**ptsI, Phosphoenolpyruvate-protein phosphotransferase in Bacillus subtilis**

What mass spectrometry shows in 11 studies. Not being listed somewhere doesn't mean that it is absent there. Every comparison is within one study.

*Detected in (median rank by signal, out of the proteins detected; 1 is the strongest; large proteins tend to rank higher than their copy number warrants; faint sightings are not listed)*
- spores and germinating cells | #47 of 1500 (1 study)
- cultured cells | #72 of 1700 (6 studies, 28 to 210)
- spores | #87 of 1300 (1 study)
- pellicle biofilm | #160 of 2500 (1 study)

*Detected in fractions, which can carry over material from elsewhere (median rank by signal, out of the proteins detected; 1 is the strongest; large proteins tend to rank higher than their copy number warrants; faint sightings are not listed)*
- cultured cells, soluble fraction | #37 of 1700 (1 study)
- cultured cells, cytosol | #74 of 930 (2 studies, 71 to 77)

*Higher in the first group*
- ymcA deletion vs wild type, late exponential phase — Bacillus subtilis 168 cells grown in LB — 1.6× (n=4)

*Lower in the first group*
- 3% ethanol (60 min) vs untreated, in stressosome deletion strain — Bacillus subtilis PY79 cells with clean deletion of rsbRA-rsbS and all other stressosome components — 1.8× (n=3)
- 3% ethanol (60 min) vs untreated, in rsbRA/rsbS stop-codon strain — Bacillus subtilis PY79 cells with stop codons in rsbRA and rsbS and deletion of other stressosome components — 1.6× (n=3)
- 60 min at 54 °C vs before heat shock, wild type — Bacillus subtilis cultures grown in LB medium at 37 °C — 1.8× (n=3)
- 60 min at 54 °C vs before heat shock, ymcA deletion — Bacillus subtilis cultures grown in LB medium at 37 °C — 1.6× (n=3)
- transition phase vs late exponential phase, wild type — Bacillus subtilis 168 cells grown in LB — 1.9× (n=4)
- transition phase vs late exponential phase, ymcA deletion — Bacillus subtilis 168 cells grown in LB — 2.2× (n=4)
- transition phase vs late exponential phase, (p)ppGpp0 mutant — Bacillus subtilis 168 cells grown in LB — 1.9× (n=4)